Lipids of the olfactory bulb in aged mice (positive-mode reversed-phase LC-MS) (1 to 324 of 648)

Olfactory bulbs were dissected from 92-week-old male and female C57BL/6N mice after perfusion with saline to flush out blood. Lipids were extracted with methyl tert-butyl ether and methanol and measured by reversed-phase liquid chromatography–mass spectrometry in positive ion mode. The olfactory bulb is the first relay station for smell and keeps receiving new neurons throughout adult life.

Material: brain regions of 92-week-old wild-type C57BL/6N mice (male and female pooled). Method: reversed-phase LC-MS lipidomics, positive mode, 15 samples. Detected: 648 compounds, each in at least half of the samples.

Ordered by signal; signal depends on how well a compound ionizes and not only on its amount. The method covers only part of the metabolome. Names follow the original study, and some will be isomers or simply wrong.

PC 16:0_18:1; PC 16:0_16:0; PC 18:0_20:4; PC 16:0_22:6; PC 16:0_18:0; PC 18:0_22:6; PC 16:0_16:1; SM 18:1;O2/18:0; PC 18:1_22:6; PC 18:1_18:1; PC 18:1_20:4; PE 38:6; PC 14:0_16:0.
PC 16:0_18:2; HexCer 18:1;O2/24:1; SM 42:2;O2; PE 18:1_18:1; PC O-32:0; PC O-34:1 or PC P-34:0; PC 16:0_20:3; PC 16:0_22:4; PE P-38:4 or PE O-38:5; PC 18:0_22:4; PE P-18:1_16:0 or PE O-18:2_16:0; PC P-32:0 or PC O-32:1; PE O-37:1 or PE P-37:0.
PE 36:4; SM 18:1;O2/16:0; SM 18:2;O2/18:0; PC 18:1_18:2; PE P-36:1 or PE O-36:2; PE P-18:1_22:4 or PE O-18:2_22:4; Cholesterol; PE 18:0_22:4; GlcCer 18:1;O2/24:1; Cer 18:1;O2/18:0; PC 17:0_18:1; PE P-36:4 or PE O-36:5; PE O-18:1_22:4 or PE P-18:0_22:4.
DG 18:0_20:4; PC 16:0_17:1; PC 18:1_20:1; PE P-18:1_20:1 or PE O-18:2_20:1; SM 20:1;O2/18:0; PC 18:0_20:1; PC 20:1_20:4; PC 15:0_16:0; PC 31:1; SM 18:1;O2/22:0; PI 40:6; PC 18:0_18:0; PC P-38:6 or PC O-38:7.
PS 18:1_18:1; LPE 22:6; PE O-37:2 or PE P-37:1; HexCer 18:2;O2/24:1; LPC 16:0; LPC 18:1; GlcCer 42:1;O2; PC 42:7; PC 18:1_20:3; DG 18:0_18:1; SM 15:0;O2/21:0; PC 16:0_22:5; PI 36:4.
SHexCer 18:1;O2/24:1; PS 18:0_22:4; PC 16:1_20:4; PC 36:1; HexCer 18:1;O2/18:0; PE O-38:6 or PE P-38:5; HexCer 18:1;O2/22:0; PC 20:4_22:6; DG 16:0_18:1; PC 38:3; PE O-39:5 or PE P-39:4; PC O-38:1 or PC P-38:0; PC 16:1_22:6.
PI 34:0; SM 40:2;O2; PC 22:6_22:6; Cer 18:1;O2/24:1; PI 38:6; HexCer 18:1;O2/20:0; PC O-34:0; LPE 18:1; PC 20:1_20:1; PC 17:0_20:4; PC 16:0_24:4; HexCer 18:2;O2/22:0; HexCer 18:1;O2/23:0.
PC 20:4_20:4; CAR 16:0; Cer 18:2;O2/18:0; PS 22:4_22:6; PC 18:2_20:4; PG 16:0_18:1; PC 18:0_20:3; PE 18:1_18:2; PE 18:0_22:5; LPE 18:0; DG 18:2_20:4; PE 18:0_20:3; SM 40:0;O3.
PE 18:1_20:3; PC 20:2_20:4; PC O-36:3 or PC P-36:2; PC O-34:2 or PC P-34:1; DG 18:0_22:6; HexCer 19:1;O2/24:1; PC 38:2; PC 37:1; PE 44:12; PE O-42:11; PC O-36:4 or PC P-36:3; HexCer d41:2; SM 34:0;O2.
SM 38:0;O3; LPC 20:4; PE 16:1_18:1; PC 36:4; DG 16:0_20:4; SM 42:1;O2; PE O-38:5 or PE P-38:4; PC 17:0_22:6; LPC 22:6; PE O-40:10 or PE P-40:9; Cer 20:1;O2/18:0; DG 18:1_20:4; HexCer 18:1;O2/24:2.
PC 17:1_18:1; PE O-34:1; PC 18:0_24:4; SM 42:0;O2; PC 34:0; DG 34:1; PC 42:6; PC 37:2; PE 18:1_20:1; TG 16:0_16:0_18:1; PC 36:5; PC 20:0_20:4; PE P-20:0_20:4 or PE O-20:1_20:4.
PE P-36:3 or PE O-36:4; PE P-18:1_20:2 or PE O-18:2_20:2; SM 18:1;O2/23:0; HexCer 18:1;O2/26:5; PE O-42:10; PC 22:0_18:1; PE P-18:1_20:3 or PE O-18:2_20:3; LPC 18:0; Cer 18:1;O2/23:0; DG 16:0_16:0; PC O-38:6; TG 16:0_17:1_18:1; PI 38:4.
PE O-40:6 or PE O-40:7; HexCer 18:0;O2/24:1; PC O-32:1 or PC P-32:0; TG 14:0_16:0_18:0; PS 38:6; PC 18:0_22:5; PE P-16:0_24:4 or PE O-16:1_24:4; PE 18:0_20:1; TG 16:0_18:0_18:1; DG 18:0_18:0; DG 16:0_18:0; PC O-39:7 or PC P-39:6; PE 16:0_22:5.
CAR 18:0; Sphingosine; BMP 22:6_22:6; PG 18:2_18:2; PC 41:2; PE O-42:9 or PE P-42:8; PE P-18:1_22:5 or PE O-18:2_22:5; PS 22:6_22:6; PC 16:0_18:3; PC 16:0_17:0; PE 42:7; SHexCer 18:1;O2/24:1;O; SM 36:1;O2.
SHexCer 18:1;O2/24:0;O; PS 38:5; PC 18:0_24:6; PE P-38:5 or PE O-38:6; PE 16:1_20:4; PC 14:0_16:1; CAR 18:1; PC O-36:2 or PC P-36:1; TG 50:0; DG 18:1_18:1; PS 38:3; HexCer 18:0;O3/21:1;O; PC 36:2.
LPE 20:4; PE P-18:1_22:1 or PE O-18:2_22:1; LPE 20:1; PE 19:0_18:1; LPE 16:0; PC 32:2; PC 40:7; PC 18:1_24:1; PE O-40:9; Cer 34:1;O2; SM 42:0;O3; SHexCer 18:1;O2/24:0; TG 16:0_16:0_22:6.
PE 16:0_20:3; PC O-42:4 or PC P-42:3; PE 42:10; PE 16:1_22:6; PC 38:1; PC O-36:1 or PC P-36:0; PC 42:5; Cer 42:1;O2; PE P-16:0_16:1; PC 38:4; PE O-33:1 or PE P-33:0; PE O-40:4; PC 37:0.
CAR 14:0; TG 16:0_18:1_22:6; HexCer 37:0;O3; PC 18:2_18:2; PC O-36:0; PE O-18:2_20:4 or PE P-18:1_20:4; PC 35:0; SM 42:1;O3; PC 24:0_18:1; PE O-36:1; TG 16:0_18:1_18:1; PE 40:6; PE O-40:8.
PC O-40:7 or PC P-40:6; PS 18:0_20:1; PE O-35:2 or PE P-35:1; PE 17:0_20:4; CAR 20:4; HexCer 18:1;O2/25:0; TG 16:0_18:0_20:0; SM 36:2;O3; PC O-30:0; PS 40:7; PC 22:1_20:4; SHexCer d36:2; PC 36:0.
PC 42:9; TG 16:0_18:0_22:6; PC 38:5; PC O-38:5 or PC P-38:4; PI 36:1; PC O-38:5; HexCer 18:0;O2/24:2; TG 56:7; SM 38:0;O2; HexCer d42:3; PC 14:0_20:4; PE O-40:5 or PE P-40:4; HexCer 18:1;O2/22:1.
PC 41:6; Cer 41:1;O2; LPE O-16:1 or LPE P-16:0; DG 18:0_20:1; LPE O-18:1 or LPE P-18:0; HexCer 16:2;O2/24:0; PE 41:6; SM 43:2;O2; DG 18:0_20:3; TG 16:0_22:6_22:6; HexCer 19:2;O2/24:0; PG 16:0_16:0; HexCer d43:3.
PC 21:0_18:1; PC 14:0_14:0; LPE O-18:2; DG 16:0_18:2; Cer 40:1;O2; PS 40:1; DG 18:0_18:2; SHexCer 18:1;O2/23:0; PE O-22:4 or PE P-22:3; PE 40:7; DG 18:1_20:1; SM 39:1;O2; PC 39:5.
DG 18:0_22:4; PC 41:5; DG 18:1_18:2; PC 23:0_18:1; PC 40:3; PC 22:0_18:2; PC P-34:2 or PC O-34:3; HexCer 18:1;O2/16:0; PS 44:12; Cer 18:2;O2/24:1; TG 16:0_18:1_18:2; DG 16:0_22:4; SHexCer 18:1;O2/22:1.
PE 44:11; PC 16:0_22:0; PC 34:3; PE P-40:3 or PE O-40:4; PC 14:0_22:6; CE 22:6; Sphinganine; PE 42:9; HexCer 18:0;O2/22:0; PC O-38:3 or PC P-38:2; SHexCer 18:1;O2/25:1; SM 18:2;O2/16:0; PC P-40:7 or PC O-40:8.
HexCer 18:1;O2/24:0; PE 18:0_24:4; PE P-36:2 or PE O-36:3; PC 24:1_20:4; PC O-38:4 or PC P-38:3; PE 17:0_18:1; SHexCer 18:1;O2/22:0; SM 40:0;O2; PC 37:5; PC 32:0; PS 40:2; SHexCer 18:1;O2/24:2.

Phosphatidylcholines lead the list, especially PC 16:0_18:1 and the fully saturated PC 16:0_16:0, as is typical of neural membranes. Signal in positive-mode electrospray depends strongly on how easily each lipid class ionizes, so neutral lipids such as cholesterol rank lower than their true abundance.